## Protein content of wild-type human HAP1 cells (rows 1–244 of 3660)

HAP1 is a near-haploid human cell line derived from the chronic myeloid leukaemia line KBM-7 and is widely used for gene knockout work. Here, unmodified HAP1 cells were grown to sub-confluence, lysed whole in urea, digested with trypsin and analysed by label-free shotgun mass spectrometry. They served as the reference line in a study of the N-terminal acetyltransferase complex NatC.

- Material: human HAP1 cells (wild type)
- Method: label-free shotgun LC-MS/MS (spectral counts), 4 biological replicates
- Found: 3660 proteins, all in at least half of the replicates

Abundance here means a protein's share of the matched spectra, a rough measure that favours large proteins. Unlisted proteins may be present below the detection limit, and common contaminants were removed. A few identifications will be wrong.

rank	gene	protein	amount (%)
1	HSPD1	60 kDa heat shock protein, mitochondrial	1.4
2	EEF1A1/EEF1A1P5	Elongation factor 1-alpha 1	0.64
3	PRKDC	DNA-dependent protein kinase catalytic subunit	0.57
4	ACTG1	Actin, cytoplasmic 2	0.5
5	FASN	Fatty acid synthase	0.46
6	AHNAK	Neuroblast differentiation-associated protein AHNAK	0.45
7	HSP90AB1/HSP90AB3P	Heat shock protein HSP 90-beta	0.44
8	EEF2	Elongation factor 2	0.44
9	FLNA	Filamin-A	0.4
10	SPTAN1	Spectrin alpha chain, non-erythrocytic 1	0.39
11	ATP5F1B	ATP synthase F(1) complex subunit beta, mitochondrial	0.38
12	CLTC	Clathrin heavy chain 1	0.36
13	HNRNPU	Heterogeneous nuclear ribonucleoprotein U	0.35
14	SPTBN1	Spectrin beta chain, non-erythrocytic 1	0.32
15	PLEC	Plectin	0.32
16	HSPA8/HSPA2	Heat shock cognate 71 kDa protein	0.32
17	SNRNP200	U5 small nuclear ribonucleoprotein 200 kDa helicase	0.31
18	DHX9	ATP-dependent RNA helicase A	0.3
19	H2AC4/H2AC11/H2AC7/…	Histone H2A type 1-B/E	0.3
20	LRPPRC	Leucine-rich PPR motif-containing protein, mitochondrial	0.3
21	H3C15	Histone H3.2	0.29
22	TUBA1B/TUBA4B	Tubulin alpha-1B chain	0.29
23	H2BK1/H2BC12/H2BC12L/…	Histone H2B type 2-K1	0.28
24	PRPF8	Pre-mRNA-processing-splicing factor 8	0.28
25	HSP90B1	Endoplasmin	0.27
26	HSP90AA1/HSP90AA2P/HSP90AA5P/…	Heat shock protein HSP 90-alpha	0.27
27	HSPA9	Stress-70 protein, mitochondrial	0.27
28	MKI67	Proliferation marker protein Ki-67	0.27
29	CCT7	T-complex protein 1 subunit eta	0.26
30	H4C1	Histone H4	0.26
31	KPNB1	Importin subunit beta-1	0.25
32	HNRNPM	Heterogeneous nuclear ribonucleoprotein M	0.24
33	UBA1	Ubiquitin-like modifier-activating enzyme 1	0.24
34	XRCC5	X-ray repair cross-complementing protein 5	0.24
35	DYNC1H1	Cytoplasmic dynein 1 heavy chain 1	0.23
36	PTBP1	Polypyrimidine tract-binding protein 1	0.23
37	PARP1	Poly [ADP-ribose] polymerase 1	0.22
38	HNRNPA1/HNRNPA1L2	Heterogeneous nuclear ribonucleoprotein A1	0.22
39	TOP2A	DNA topoisomerase 2-alpha	0.21
40	EIF4A1	Eukaryotic initiation factor 4A-I	0.21
41	GANAB	Neutral alpha-glucosidase AB	0.2
42	EPPK1	Epiplakin	0.2
43	ENO1	Alpha-enolase	0.2
44	VIM/DES/PRPH	Vimentin	0.2
45	SF3B1	Splicing factor 3B subunit 1	0.2
46	PKM	Pyruvate kinase PKM	0.2
47	IPO5	Importin-5	0.19
48	VCP	Transitional endoplasmic reticulum ATPase	0.19
49	TCP1	T-complex protein 1 subunit alpha	0.19
50	MATR3	Matrin-3	0.19
51	HEATR1	HEAT repeat-containing protein 1	0.19
52	MYBBP1A	Myb-binding protein 1A	0.19
53	TUBB4A	Tubulin beta-4A chain	0.18
54	EFTUD2	116 kDa U5 small nuclear ribonucleoprotein component	0.18
55	HNRNPK	Heterogeneous nuclear ribonucleoprotein K	0.18
56	RPS12	Small ribosomal subunit protein eS12	0.18
57	HNRNPL	Heterogeneous nuclear ribonucleoprotein L	0.18
58	SND1	Staphylococcal nuclease domain-containing protein 1	0.18
59	EPRS1	Bifunctional glutamate/proline--tRNA ligase	0.18
60	XPO1	Exportin-1	0.18
61	CCT2	T-complex protein 1 subunit beta	0.18
62	HSPA5	Endoplasmic reticulum chaperone BiP	0.17
63	ACTN4/ACTN3	Alpha-actinin-4	0.17
64	NPM1	Nucleophosmin	0.17
65	HNRNPA2B1	Heterogeneous nuclear ribonucleoproteins A2/B1	0.17
66	CCT6A/CCT6B	T-complex protein 1 subunit zeta	0.17
67	MAP1B	Microtubule-associated protein 1B	0.17
68	NUMA1	Nuclear mitotic apparatus protein 1	0.17
69	RPLP1	Large ribosomal subunit protein P1	0.16
70	LMNB1	Lamin-B1	0.16
71	DDX21	Nucleolar RNA helicase 2	0.16
72	SLC25A6	ADP/ATP translocase 3	0.16
73	ATP5F1A	ATP synthase F(1) complex subunit alpha, mitochondrial	0.16
74	LDHA/LDHAL6A	L-lactate dehydrogenase A chain	0.16
75	FLNB	Filamin-B	0.16
76	RPS5	Small ribosomal subunit protein uS7	0.16
77	HNRNPH1	Heterogeneous nuclear ribonucleoprotein H	0.16
78	SF3B3	Splicing factor 3B subunit 3	0.16
79	TRIM28	Transcription intermediary factor 1-beta	0.15
80	ILF3	Interleukin enhancer-binding factor 3	0.15
81	RPL3/RPL3L	Large ribosomal subunit protein uL3	0.15
82	CCT5	T-complex protein 1 subunit epsilon	0.15
83	NUP205	Nuclear pore complex protein Nup205	0.15
84	CKAP5	Cytoskeleton-associated protein 5	0.15
85	CHD4	Chromodomain-helicase-DNA-binding protein 4	0.15
86	CSE1L	Exportin-2	0.15
87	RANBP2	E3 SUMO-protein ligase RanBP2	0.15
88	TPR	Nucleoprotein TPR	0.15
89	ALDH18A1	Delta-1-pyrroline-5-carboxylate synthase	0.15
90	NONO	Non-POU domain-containing octamer-binding protein	0.15
91	PFAS	Phosphoribosylformylglycinamidine synthase	0.14
92	PSMD2	26S proteasome non-ATPase regulatory subunit 2	0.14
93	DDX5	Probable ATP-dependent RNA helicase DDX5	0.14
94	KPNA2	Importin subunit alpha-1	0.14
95	TKT	Transketolase	0.14
96	PGK1/PGK2	Phosphoglycerate kinase 1	0.14
97	SUPT16H	FACT complex subunit SPT16	0.14
98	LMNA	Prelamin-A/C	0.14
99	RPN2	Dolichyl-diphosphooligosaccharide--protein glycosyltransferase subunit 2	0.14
100	CAND1	Cullin-associated NEDD8-dissociated protein 1	0.14
101	CAD/CPS1	Multifunctional protein CAD	0.14
102	SLC25A5/SLC25A31	ADP/ATP translocase 2	0.14
103	NCL	Nucleolin	0.14
104	ILF2	Interleukin enhancer-binding factor 2	0.13
105	IPO7	Importin-7	0.13
106	CANX	Calnexin	0.13
107	VARS1	Valine--tRNA ligase	0.13
108	PHB1	Prohibitin 1	0.13
109	LONP1	Lon protease homolog, mitochondrial	0.13
110	NASP	Nuclear autoantigenic sperm protein	0.13
111	EIF3A	Eukaryotic translation initiation factor 3 subunit A	0.13
112	GCN1	Stalled ribosome sensor GCN1	0.13
113	CCT3	T-complex protein 1 subunit gamma	0.13
114	GDI2	Rab GDP dissociation inhibitor beta	0.13
115	CCT4	T-complex protein 1 subunit delta	0.13
116	CALR	Calreticulin	0.12
117	ANXA2P2/ANXA2	Putative annexin A2-like protein	0.12
118	IARS1	Isoleucine--tRNA ligase, cytoplasmic	0.12
119	TLN1	Talin-1	0.12
120	MSN	Moesin	0.12
121	MDN1	Midasin	0.12
122	HNRNPCL2/HNRNPCL3/HNRNPCL1/…	Heterogeneous nuclear ribonucleoprotein C-like 2	0.12
123	MTREX	Exosome RNA helicase MTR4	0.12
124	NES	Nestin	0.12
125	MCM6	DNA replication licensing factor MCM6	0.12
126	HNRNPA3	Heterogeneous nuclear ribonucleoprotein A3	0.12
127	NOP56	Nucleolar protein 56	0.12
128	SHMT2	Serine hydroxymethyltransferase, mitochondrial	0.12
129	XRCC6	X-ray repair cross-complementing protein 6	0.12
130	FH	Fumarate hydratase, mitochondrial	0.12
131	SMARCA5	SWI/SNF-related matrix-associated actin-dependent regulator of chromatin subfamily A member 5	0.12
132	BAZ1B	Tyrosine-protein kinase BAZ1B	0.12
133	PDIA3	Protein disulfide-isomerase A3	0.12
134	SFPQ	Splicing factor, proline- and glutamine-rich	0.12
135	EIF5A/EIF5AL1	Eukaryotic translation initiation factor 5A-1	0.11
136	RBBP7	Histone-binding protein RBBP7	0.11
137	ACLY	ATP-citrate synthase	0.11
138	PDIA4	Protein disulfide-isomerase A4	0.11
139	AGL	Glycogen debranching enzyme	0.11
140	LDHB/LDHC	L-lactate dehydrogenase B chain	0.11
141	CS	Citrate synthase, mitochondrial	0.11
142	CCT8	T-complex protein 1 subunit theta	0.11
143	NOMO3/NOMO2	BOS complex subunit NOMO3	0.11
144	TUFM	Elongation factor Tu, mitochondrial	0.11
145	EIF4A3	Eukaryotic initiation factor 4A-III	0.11
146	DDX3X/DDX4	ATP-dependent RNA helicase DDX3X	0.11
147	GART	Trifunctional purine biosynthetic protein adenosine-3	0.11
148	NUP155	Nuclear pore complex protein Nup155	0.11
149	MTHFD1	C-1-tetrahydrofolate synthase, cytoplasmic	0.11
150	DHX15	ATP-dependent RNA helicase DHX15	0.11
151	HDLBP	Vigilin	0.11
152	PDCD11	Protein RRP5 homolog	0.11
153	VDAC1	Non-selective voltage-gated ion channel VDAC1	0.11
154	GTF2I/GTF2IRD2B/GTF2IRD2	General transcription factor II-I	0.11
155	ALDOA/ALDOB	Fructose-bisphosphate aldolase A	0.1
156	VDAC2	Non-selective voltage-gated ion channel VDAC2	0.1
157	HNRNPR	Heterogeneous nuclear ribonucleoprotein R	0.1
158	KHSRP	Far upstream element-binding protein 2	0.1
159	HNRNPF	Heterogeneous nuclear ribonucleoprotein F	0.1
160	TOMM40	Mitochondrial import receptor subunit TOM40 homolog	0.1
161	PDS5A	Sister chromatid cohesion protein PDS5 homolog A	0.1
162	PA2G4	Proliferation-associated protein 2G4	0.1
163	UHRF2/UHRF1	E3 ubiquitin-protein ligase UHRF2	0.1
164	DDB1	DNA damage-binding protein 1	0.1
165	MCM2	DNA replication licensing factor MCM2	0.1
166	NAT10	RNA cytidine acetyltransferase	0.1
167	HYOU1	Hypoxia up-regulated protein 1	0.1
168	ATP1A1/ATP1A4	Sodium/potassium-transporting ATPase subunit alpha-1	0.099
169	EEF1G	Elongation factor 1-gamma	0.099
170	TRAP1	Heat shock protein 75 kDa, mitochondrial	0.099
171	HSPH1	Heat shock protein 105 kDa	0.098
172	GPI	Glucose-6-phosphate isomerase	0.098
173	SMC1A	Structural maintenance of chromosomes protein 1A	0.098
174	XRN2	5'-3' exoribonuclease 2	0.098
175	PPIA	Peptidyl-prolyl cis-trans isomerase A	0.097
176	ATP2A2/ATP2A3	Sarcoplasmic/endoplasmic reticulum calcium ATPase 2	0.097
177	DDX39A	ATP-dependent RNA helicase DDX39A	0.096
178	COPA	Coatomer subunit alpha	0.096
179	ADAR	Double-stranded RNA-specific adenosine deaminase	0.096
180	AIFM1	Apoptosis-inducing factor 1, mitochondrial	0.096
181	MCM4	DNA replication licensing factor MCM4	0.096
182	NUP133	Nuclear pore complex protein Nup133	0.095
183	RBBP4	Histone-binding protein RBBP4	0.095
184	RIF1	Telomere-associated protein RIF1	0.095
185	UTP20	Small subunit processome component 20 homolog	0.095
186	MYH10	Myosin-10	0.095
187	ACO2	Aconitate hydratase, mitochondrial	0.094
188	PPP2R1A	Serine/threonine-protein phosphatase 2A 65 kDa regulatory subunit A alpha isoform	0.094
189	HADHA	Trifunctional enzyme subunit alpha, mitochondrial	0.093
190	P4HB	Protein disulfide-isomerase	0.092
191	FKBP4	Peptidyl-prolyl cis-trans isomerase FKBP4	0.092
192	MDH2	Malate dehydrogenase, mitochondrial	0.092
193	NUP210	Nuclear pore membrane glycoprotein 210	0.091
194	KARS1	Lysine--tRNA ligase	0.091
195	IMPDH2	Inosine-5'-monophosphate dehydrogenase 2	0.091
196	RPN1	Dolichyl-diphosphooligosaccharide--protein glycosyltransferase subunit 1	0.09
197	SMARCC1	SWI/SNF complex subunit SMARCC1	0.09
198	NUP93	Nuclear pore complex protein Nup93	0.09
199	IQGAP1	Ras GTPase-activating-like protein IQGAP1	0.09
200	SDHA	Succinate dehydrogenase [ubiquinone] flavoprotein subunit, mitochondrial	0.089
201	SMC3	Structural maintenance of chromosomes protein 3	0.089
202	EIF3B	Eukaryotic translation initiation factor 3 subunit B	0.089
203	PSMD1	26S proteasome non-ATPase regulatory subunit 1	0.089
204	HSPA1A/HSPA1B	Heat shock 70 kDa protein 1A	0.089
205	SMC4	Structural maintenance of chromosomes protein 4	0.089
206	NCAPD2	Condensin complex subunit 1	0.088
207	IARS2	Isoleucine--tRNA ligase, mitochondrial	0.088
208	DPYSL2	Dihydropyrimidinase-related protein 2	0.088
209	RCC1	Regulator of chromosome condensation	0.088
210	NOL6	Nucleolar protein 6	0.088
211	CKM/CKB	Creatine kinase M-type	0.088
212	RACK1	Small ribosomal subunit protein RACK1	0.087
213	TNPO1	Transportin-1	0.086
214	PABPC1/PABPC1L/PABPC5/…	Polyadenylate-binding protein 1	0.086
215	SF3B2	Splicing factor 3B subunit 2	0.086
216	SF3A1	Splicing factor 3A subunit 1	0.086
217	UCHL1	Ubiquitin carboxyl-terminal hydrolase isozyme L1	0.086
218	AARS1	Alanine--tRNA ligase, cytoplasmic	0.085
219	TMPO	Lamina-associated polypeptide 2, isoform alpha	0.085
220	NNT	NAD(P) transhydrogenase, mitochondrial	0.085
221	CTNND1	Catenin delta-1	0.085
222	YWHAE	14-3-3 protein epsilon	0.085
223	UQCRC1	Cytochrome b-c1 complex subunit 1, mitochondrial	0.085
224	IMMT	MICOS complex subunit MIC60	0.085
225	HSD17B10	3-hydroxyacyl-CoA dehydrogenase type-2	0.084
226	GLUD1	Glutamate dehydrogenase 1, mitochondrial	0.084
227	LARS1	Leucine--tRNA ligase, cytoplasmic	0.084
228	AQR	RNA helicase aquarius	0.083
229	SLC3A2	Amino acid transporter heavy chain SLC3A2	0.083
230	TBCD	Tubulin-specific chaperone D	0.083
231	H2AZ1/H2AZ2	Histone H2A.Z	0.083
232	RPS3	Small ribosomal subunit protein uS3	0.083
233	HUWE1	E3 ubiquitin-protein ligase HUWE1	0.082
234	FANCI	Fanconi anemia group I protein	0.082
235	COPG1	Coatomer subunit gamma-1	0.082
236	TFRC/TFR2	Transferrin receptor protein 1	0.082
237	MTHFD1L	Monofunctional C1-tetrahydrofolate synthase, mitochondrial	0.082
238	NUP160	Nuclear pore complex protein Nup160	0.081
239	MACROH2A1	Core histone macro-H2A.1	0.081
240	RANGAP1	Ran GTPase-activating protein 1	0.081
241	RPL4	Large ribosomal subunit protein uL4	0.081
242	PGAM2/PGAM1/PGAM4	Phosphoglycerate mutase 2	0.08
243	RRP12	RRP12-like protein	0.08
244	GSTP1	Glutathione S-transferase P	0.08

Values are each protein's share of all spectra in the sample, not absolute amounts. Chaperones (HSPD1, HSP90, HSPA8), translation elongation factors, cytoskeletal proteins and core histones dominate the top of the list, as expected for a proliferating cell line; the proliferation marker Ki-67 and topoisomerase 2-alpha also rank high. Spectrum counts favour long proteins, which helps explain why very large proteins such as DNA-PKcs, AHNAK, spectrins and plectin rank so high.